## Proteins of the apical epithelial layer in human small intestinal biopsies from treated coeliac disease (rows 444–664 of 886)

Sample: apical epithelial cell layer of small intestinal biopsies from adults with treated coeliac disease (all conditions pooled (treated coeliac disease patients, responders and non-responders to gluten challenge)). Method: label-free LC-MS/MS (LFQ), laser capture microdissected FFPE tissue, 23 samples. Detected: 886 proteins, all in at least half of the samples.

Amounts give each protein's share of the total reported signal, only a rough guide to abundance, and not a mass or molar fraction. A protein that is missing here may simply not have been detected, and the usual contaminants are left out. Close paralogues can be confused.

| Gene | Protein | Share (%) | Detected in |
| --- | --- | --- | --- |
| ATP6V1A | V-type proton ATPase catalytic subunit A | 0.021 | 20/23 |
| PDCD6IP | Programmed cell death 6-interacting protein | 0.021 | 22/23 |
| CAPN1 | Calpain-1 catalytic subunit | 0.021 | 20/23 |
| NDRG1 | Protein NDRG1 | 0.021 | 16/23 |
| ABI1 | Abl interactor 1 | 0.021 | 21/23 |
| MGAM | Maltase-glucoamylase | 0.021 | 19/23 |
| VTA1 | Vacuolar protein sorting-associated protein VTA1 homolog | 0.021 | 17/23 |
| RPLP0/RPLP0P6 | Large ribosomal subunit protein uL10 | 0.021 | 19/23 |
| PSMC6 | 26S proteasome regulatory subunit 10B | 0.021 | 20/23 |
| APOC3 | Apolipoprotein C-III | 0.021 | 19/23 |
| CAPZB | F-actin-capping protein subunit beta | 0.021 | 21/23 |
| NARS1 | Asparagine--tRNA ligase, cytoplasmic | 0.021 | 21/23 |
| DYNLRB1/DYNLRB2 | Dynein light chain roadblock-type 1 | 0.021 | 17/23 |
| MIF | Macrophage migration inhibitory factor | 0.02 | 19/23 |
| HLA-A | HLA class I histocompatibility antigen, A alpha chain | 0.02 | 20/23 |
| ATIC | Bifunctional purine biosynthesis protein ATIC | 0.02 | 20/23 |
| IGHG3 | Immunoglobulin heavy constant gamma 3 | 0.02 | 19/23 |
| FAM120A | Constitutive coactivator of PPAR-gamma-like protein 1 | 0.02 | 21/23 |
| NME2/NME1/NME2P1 | Nucleoside diphosphate kinase B | 0.02 | 22/23 |
| PGLS | 6-phosphogluconolactonase | 0.02 | 21/23 |
| SLIRP | SRA stem-loop-interacting RNA-binding protein, mitochondrial | 0.02 | 15/23 |
| LIMA1 | LIM domain and actin-binding protein 1 | 0.02 | 18/23 |
| PICALM | Phosphatidylinositol-binding clathrin assembly protein | 0.02 | 16/23 |
| IQGAP1 | Ras GTPase-activating-like protein IQGAP1 | 0.02 | 21/23 |
| ASL | Argininosuccinate lyase | 0.019 | 21/23 |
| NAMPT | Nicotinamide phosphoribosyltransferase | 0.019 | 19/23 |
| ECI1 | Enoyl-CoA delta isomerase 1, mitochondrial | 0.019 | 20/23 |
| ATP6V1D | V-type proton ATPase subunit D | 0.019 | 19/23 |
| COPZ1 | Coatomer subunit zeta-1 | 0.019 | 19/23 |
| GSN | Gelsolin | 0.019 | 15/23 |
| UFC1 | Ubiquitin-fold modifier-conjugating enzyme 1 | 0.019 | 19/23 |
| VAPB | Vesicle-associated membrane protein-associated protein B/C | 0.019 | 13/23 |
| HSP90AA1 | Heat shock protein HSP 90-alpha | 0.019 | 15/23 |
| GOT2 | Aspartate aminotransferase, mitochondrial | 0.019 | 18/23 |
| RAB1A | Ras-related protein Rab-1A | 0.019 | 17/23 |
| RAB11A/RAB11B | Ras-related protein Rab-11A | 0.018 | 17/23 |
| PDXDC1 | Pyridoxal-dependent decarboxylase domain-containing protein 1 | 0.018 | 19/23 |
| YBX1 | Y-box-binding protein 1 | 0.018 | 17/23 |
| RPS5 | Small ribosomal subunit protein uS7 | 0.018 | 18/23 |
| FAHD2A | Oxaloacetate tautomerase FAHD2A, mitochondrial | 0.018 | 20/23 |
| RPL29 | Large ribosomal subunit protein eL29 | 0.018 | 16/23 |
| MAPK1 | Mitogen-activated protein kinase 1 | 0.018 | 19/23 |
| CYB5A | Cytochrome b5 | 0.018 | 19/23 |
| MLEC | Malectin | 0.018 | 19/23 |
| CTNND1 | Catenin delta-1 | 0.018 | 20/23 |
| SLC3A2 | Amino acid transporter heavy chain SLC3A2 | 0.018 | 19/23 |
| HLA-DRA | HLA class II histocompatibility antigen, DR alpha chain | 0.018 | 14/23 |
| CAPNS1 | Calpain small subunit 1 | 0.018 | 18/23 |
| ATP2A2 | Sarcoplasmic/endoplasmic reticulum calcium ATPase 2 | 0.018 | 22/23 |
| LTA4H | Leukotriene A-4 hydrolase | 0.018 | 19/23 |
| TF | Serotransferrin | 0.018 | 18/23 |
| VARS1 | Valine--tRNA ligase | 0.017 | 20/23 |
| TXNDC17 | Thioredoxin domain-containing protein 17 | 0.017 | 20/23 |
| EEF1G | Elongation factor 1-gamma | 0.017 | 20/23 |
| GATD3 | Glutamine amidotransferase-like class 1 domain-containing protein 3, mitochondrial | 0.017 | 18/23 |
| CYCS | Cytochrome c | 0.017 | 19/23 |
| RBM39 | RNA-binding protein 39 | 0.017 | 21/23 |
| AP1B1 | AP-1 complex subunit beta-1 | 0.017 | 19/23 |
| TXNDC5 | Thioredoxin domain-containing protein 5 | 0.017 | 19/23 |
| PRKCSH | Glucosidase 2 subunit beta | 0.017 | 20/23 |
| CLYBL | Citramalyl-CoA lyase, mitochondrial | 0.017 | 17/23 |
| SUGT1 | Protein SGT1 homolog | 0.017 | 16/23 |
| AADAC | Arylacetamide deacetylase | 0.017 | 21/23 |
| PRDX6 | Peroxiredoxin-6 | 0.017 | 22/23 |
| UGP2 | UTP--glucose-1-phosphate uridylyltransferase | 0.017 | 21/23 |
| ISOC1 | Isochorismatase domain-containing protein 1 | 0.017 | 18/23 |
| TFG | Protein TFG | 0.017 | 17/23 |
| TSTD1 | Thiosulfate:glutathione sulfurtransferase | 0.017 | 23/23 |
| ARFIP1 | Arfaptin-1 | 0.017 | 22/23 |
| NDUFV2 | NADH dehydrogenase [ubiquinone] flavoprotein 2, mitochondrial | 0.016 | 21/23 |
| CSTF2/CSTF2T | Cleavage stimulation factor subunit 2 | 0.016 | 17/23 |
| VPS35 | Vacuolar protein sorting-associated protein 35 | 0.016 | 19/23 |
| RPL8 | Large ribosomal subunit protein uL2 | 0.016 | 17/23 |
| SRSF3 | Serine/arginine-rich splicing factor 3 | 0.016 | 20/23 |
| EIF4A3 | Eukaryotic initiation factor 4A-III | 0.016 | 16/23 |
| PTMA | Prothymosin alpha | 0.016 | 16/23 |
| ALDH3A2 | Aldehyde dehydrogenase family 3 member A2 | 0.016 | 20/23 |
| DHX9 | ATP-dependent RNA helicase A | 0.016 | 20/23 |
| MTHFD1 | C-1-tetrahydrofolate synthase, cytoplasmic | 0.016 | 17/23 |
| HACL1 | 2-hydroxyacyl-CoA lyase 1 | 0.016 | 19/23 |
| ADRM1 | Proteasomal ubiquitin receptor ADRM1 | 0.016 | 20/23 |
| ACTG1 | Actin, cytoplasmic 2 | 0.016 | 18/23 |
| STOML2 | Stomatin-like protein 2, mitochondrial | 0.016 | 19/23 |
| MYO1C | Unconventional myosin-Ic | 0.016 | 21/23 |
| ESD | S-formylglutathione hydrolase | 0.016 | 16/23 |
| TMX1 | Thioredoxin-related transmembrane protein 1 | 0.016 | 17/23 |
| NIPSNAP2 | Protein NipSnap homolog 2 | 0.016 | 18/23 |
| AFG3L2 | Mitochondrial inner membrane m-AAA protease component AFG3L2 | 0.016 | 19/23 |
| HIBCH | 3-hydroxyisobutyryl-CoA hydrolase, mitochondrial | 0.015 | 17/23 |
| TAPBP | Tapasin | 0.015 | 19/23 |
| SEPTIN2 | Septin-2 | 0.015 | 20/23 |
| PSMD6 | 26S proteasome non-ATPase regulatory subunit 6 | 0.015 | 18/23 |
| RALY | RNA-binding protein Raly | 0.015 | 18/23 |
| FAU | Ubiquitin-like FUBI-ribosomal protein eS30 fusion protein | 0.015 | 18/23 |
| SRSF6/SRSF5/SRSF4 | Serine/arginine-rich splicing factor 6 | 0.015 | 17/23 |
| RIDA | 2-iminobutanoate/2-iminopropanoate deaminase | 0.015 | 20/23 |
| CHMP4B | Charged multivesicular body protein 4b | 0.015 | 21/23 |
| SLC39A4 | Zinc transporter ZIP4 | 0.015 | 18/23 |
| MAT2A | S-adenosylmethionine synthase isoform type-2 | 0.015 | 18/23 |
| SFXN1 | Sideroflexin-1 | 0.015 | 18/23 |
| KLC4 | Kinesin light chain 4 | 0.015 | 18/23 |
| GDA | Guanine deaminase | 0.015 | 14/23 |
| RPL31 | Large ribosomal subunit protein eL31 | 0.015 | 15/23 |
| RPL3 | Large ribosomal subunit protein uL3 | 0.015 | 18/23 |
| PDLIM5 | PDZ and LIM domain protein 5 | 0.015 | 19/23 |
| CDC42 | Cell division control protein 42 homolog | 0.015 | 15/23 |
| ACTR2 | Actin-related protein 2 | 0.015 | 18/23 |
| SDHB | Succinate dehydrogenase [ubiquinone] iron-sulfur subunit, mitochondrial | 0.014 | 14/23 |
| EML4 | Echinoderm microtubule-associated protein-like 4 | 0.014 | 17/23 |
| WARS1 | Tryptophan--tRNA ligase, cytoplasmic | 0.014 | 15/23 |
| SNX3 | Sorting nexin-3 | 0.014 | 16/23 |
| TFRC | Transferrin receptor protein 1 | 0.014 | 17/23 |
| CAPZA1 | F-actin-capping protein subunit alpha-1 | 0.014 | 14/23 |
| SRSF2/SRSF8 | Serine/arginine-rich splicing factor 2 | 0.014 | 19/23 |
| CHCHD3 | MICOS complex subunit MIC19 | 0.014 | 17/23 |
| GMFB | Glia maturation factor beta | 0.014 | 15/23 |
| RNH1 | Ribonuclease inhibitor | 0.014 | 21/23 |
| HECTD3 | E3 ubiquitin-protein ligase HECTD3 | 0.014 | 20/23 |
| ANKS4B | Ankyrin repeat and SAM domain-containing protein 4B | 0.014 | 19/23 |
| FAHD1 | Oxaloacetate tautomerase FAHD1, mitochondrial | 0.014 | 14/23 |
| RPS16 | Small ribosomal subunit protein uS9 | 0.014 | 18/23 |
| PPP2R1A/PPP2R1B | Serine/threonine-protein phosphatase 2A 65 kDa regulatory subunit A alpha isoform | 0.014 | 17/23 |
| EIF3C/EIF3CL | Eukaryotic translation initiation factor 3 subunit C | 0.014 | 17/23 |
| GPD2 | Glycerol-3-phosphate dehydrogenase, mitochondrial | 0.014 | 18/23 |
| ERP29 | Endoplasmic reticulum resident protein 29 | 0.013 | 16/23 |
| ATAD3A | ATPase family AAA domain-containing protein 3A | 0.013 | 17/23 |
| JPT1 | Jupiter microtubule associated homolog 1 | 0.013 | 17/23 |
| CRYZ | Quinone oxidoreductase | 0.013 | 19/23 |
| EIF3B | Eukaryotic translation initiation factor 3 subunit B | 0.013 | 14/23 |
| UBE2K | Ubiquitin-conjugating enzyme E2 K | 0.013 | 20/23 |
| GMDS | GDP-mannose 4,6 dehydratase | 0.013 | 19/23 |
| PRDX5 | Peroxiredoxin-5, mitochondrial | 0.013 | 19/23 |
| GSS | Glutathione synthetase | 0.013 | 16/23 |
| AKR7A2 | Aflatoxin B1 aldehyde reductase member 2 | 0.013 | 17/23 |
| HBD | Hemoglobin subunit delta | 0.013 | 15/23 |
| PSMB10 | Proteasome subunit beta type-10 | 0.013 | 19/23 |
| NDUFB6 | NADH dehydrogenase [ubiquinone] 1 beta subcomplex subunit 6 | 0.013 | 17/23 |
| HNRNPA3 | Heterogeneous nuclear ribonucleoprotein A3 | 0.013 | 16/23 |
| H2BC26 | Histone H2B type 3-B | 0.013 | 16/23 |
| WASF2 | Actin-binding protein WASF2 | 0.013 | 17/23 |
| CDHR5 | Cadherin-related family member 5 | 0.013 | 16/23 |
| AK3 | GTP:AMP phosphotransferase AK3, mitochondrial | 0.013 | 16/23 |
| COA3 | Cytochrome c oxidase assembly factor 3 homolog, mitochondrial | 0.013 | 16/23 |
| TPM3/TPM1/TPM2 | Tropomyosin alpha-3 chain | 0.013 | 17/23 |
| APEX1 | DNA repair nuclease/redox regulator APEX1 | 0.013 | 15/23 |
| ACLY | ATP-citrate synthase | 0.013 | 19/23 |
| ECI2 | Enoyl-CoA delta isomerase 2 | 0.013 | 16/23 |
| SQOR | Sulfide:quinone oxidoreductase, mitochondrial | 0.012 | 20/23 |
| YWHAQ | 14-3-3 protein theta | 0.012 | 17/23 |
| DNM2/DNM1/DNM3 | Dynamin-2 | 0.012 | 20/23 |
| DPP4 | Dipeptidyl peptidase 4 | 0.012 | 19/23 |
| SEC31A | Protein transport protein Sec31A | 0.012 | 15/23 |
| RETSAT | All-trans-retinol 13,14-reductase | 0.012 | 18/23 |
| GMPPB | Mannose-1-phosphate guanylyltransferase catalytic subunit beta | 0.012 | 18/23 |
| LETM1 | Mitochondrial proton/calcium exchanger protein | 0.012 | 17/23 |
| ILF2 | Interleukin enhancer-binding factor 2 | 0.012 | 19/23 |
| TRIM28 | Transcription intermediary factor 1-beta | 0.012 | 13/23 |
| MYO7B | Unconventional myosin-VIIb | 0.012 | 17/23 |
| EIF4B | Eukaryotic translation initiation factor 4B | 0.012 | 15/23 |
| HNRNPUL2 | Heterogeneous nuclear ribonucleoprotein U-like protein 2 | 0.012 | 17/23 |
| TUBAL3 | Tubulin alpha chain-like 3 | 0.012 | 17/23 |
| UGT1A1/UGT1A8/UGT1A7/… | UDP-glucuronosyltransferase 1A1 | 0.012 | 16/23 |
| SLC25A24 | Mitochondrial adenyl nucleotide antiporter SLC25A24 | 0.012 | 17/23 |
| TIMM44 | Mitochondrial import inner membrane translocase subunit TIM44 | 0.012 | 14/23 |
| LIN7C | Protein lin-7 homolog C | 0.012 | 15/23 |
| APOL2 | Apolipoprotein L2 | 0.012 | 16/23 |
| ENTPD5 | Nucleoside diphosphate phosphatase ENTPD5 | 0.012 | 19/23 |
| EIF2S3B/EIF2S3 | Eukaryotic translation initiation factor 2 subunit 3B | 0.012 | 15/23 |
| LMNB2 | Lamin-B2 | 0.012 | 17/23 |
| CPT2 | Carnitine O-palmitoyltransferase 2, mitochondrial | 0.012 | 18/23 |
| DDAH2 | Putative hydrolase DDAH2 | 0.012 | 18/23 |
| AHCYL2 | Adenosylhomocysteinase 3 | 0.012 | 18/23 |
| FAM136A | Protein FAM136A | 0.012 | 16/23 |
| MOGS | Mannosyl-oligosaccharide glucosidase | 0.012 | 19/23 |
| PCYT2 | Ethanolamine-phosphate cytidylyltransferase | 0.011 | 16/23 |
| GATM | Glycine amidinotransferase, mitochondrial | 0.011 | 20/23 |
| HINT2 | Adenosine 5'-monophosphoramidase HINT2 | 0.011 | 15/23 |
| DPP3 | Dipeptidyl peptidase 3 | 0.011 | 14/23 |
| ABHD11 | sn-1-specific diacylglycerol lipase ABHD11 | 0.011 | 19/23 |
| ERAP1 | Endoplasmic reticulum aminopeptidase 1 | 0.011 | 19/23 |
| POF1B | Protein POF1B | 0.011 | 17/23 |
| SLC2A2 | Solute carrier family 2, facilitated glucose transporter member 2 | 0.011 | 16/23 |
| MAP4 | Microtubule-associated protein 4 | 0.011 | 15/23 |
| PRKDC | DNA-dependent protein kinase catalytic subunit | 0.011 | 17/23 |
| SEC24A | Protein transport protein Sec24A | 0.011 | 20/23 |
| SFN | 14-3-3 protein sigma | 0.011 | 13/23 |
| POLDIP3 | Polymerase delta-interacting protein 3 | 0.011 | 16/23 |
| LDHB | L-lactate dehydrogenase B chain | 0.011 | 19/23 |
| ALDH6A1 | Methylmalonate-semialdehyde/malonate-semialdehyde dehydrogenase [acylating], mitochondrial | 0.011 | 19/23 |
| PKLR | Pyruvate kinase PKLR | 0.011 | 14/23 |
| FTH1 | Ferritin heavy chain | 0.011 | 15/23 |
| OSBP | Oxysterol-binding protein 1 | 0.011 | 21/23 |
| RPL32 | Large ribosomal subunit protein eL32 | 0.011 | 14/23 |
| FARSB | Phenylalanine--tRNA ligase beta subunit | 0.011 | 19/23 |
| DDRGK1 | DDRGK domain-containing protein 1 | 0.011 | 14/23 |
| IQGAP2 | Ras GTPase-activating-like protein IQGAP2 | 0.011 | 19/23 |
| PA2G4 | Proliferation-associated protein 2G4 | 0.011 | 21/23 |
| HADH | Hydroxyacyl-coenzyme A dehydrogenase, mitochondrial | 0.011 | 17/23 |
| CCAR2 | Cell cycle and apoptosis regulator protein 2 | 0.011 | 17/23 |
| RPS20 | Small ribosomal subunit protein uS10 | 0.011 | 15/23 |
| CACFD1 | Calcium channel flower homolog | 0.011 | 13/23 |
| PFKP | ATP-dependent 6-phosphofructokinase, platelet type | 0.011 | 16/23 |
| CMBL | Carboxymethylenebutenolidase homolog | 0.011 | 20/23 |
| HSD17B8 | (3R)-3-hydroxyacyl-CoA dehydrogenase | 0.011 | 16/23 |
| ELAVL1 | ELAV-like protein 1 | 0.011 | 16/23 |
| HNRNPH3 | Heterogeneous nuclear ribonucleoprotein H3 | 0.01 | 18/23 |
| MYO18A | Unconventional myosin-XVIIIa | 0.01 | 13/23 |
| ADH1C | Alcohol dehydrogenase 1C | 0.01 | 15/23 |
| EIF3A | Eukaryotic translation initiation factor 3 subunit A | 0.01 | 17/23 |
| BOLA2 | BolA-like protein 2 | 0.01 | 19/23 |
| MGST2 | Microsomal glutathione S-transferase 2 | 0.01 | 19/23 |
| PABPC1 | Polyadenylate-binding protein 1 | 0.01 | 15/23 |
| COX7A2 | Cytochrome c oxidase subunit 7A2, mitochondrial | 0.01 | 16/23 |
| CKAP4 | Cytoskeleton-associated protein 4 | 0.01 | 16/23 |
| RAN | GTP-binding nuclear protein Ran | 0.0099 | 14/23 |
| COL6A1 | Collagen alpha-1(VI) chain | 0.0099 | 15/23 |
| NONO | Non-POU domain-containing octamer-binding protein | 0.0099 | 15/23 |
| CGN | Cingulin | 0.0099 | 16/23 |
| SERBP1 | SERPINE1 mRNA-binding protein 1 | 0.0098 | 12/23 |
| PPA1 | Inorganic pyrophosphatase | 0.0097 | 13/23 |
| GNG12 | Guanine nucleotide-binding protein G(I)/G(S)/G(O) subunit gamma-12 | 0.0096 | 17/23 |